**ZEAMMB73_Zm00001d046940, Peptidylprolyl isomerase in Zea mays**

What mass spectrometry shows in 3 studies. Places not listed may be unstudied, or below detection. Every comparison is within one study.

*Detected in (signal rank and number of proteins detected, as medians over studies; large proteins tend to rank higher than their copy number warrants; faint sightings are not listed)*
leaf (Zea mays with Bipolaris maydis)  rank 52 of 680 (1 study)
leaf  rank 120 of 1700 (1 study)

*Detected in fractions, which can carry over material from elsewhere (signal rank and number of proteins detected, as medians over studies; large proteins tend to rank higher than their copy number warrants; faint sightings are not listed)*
leaf, depleted of abundant proteins  rank 140 of 2100 (1 study)

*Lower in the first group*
leaves of drought-sensitive popcorn inbred line L61 (Zea mays var. everta) | water stress vs well-watered | 1.9-fold (n=3)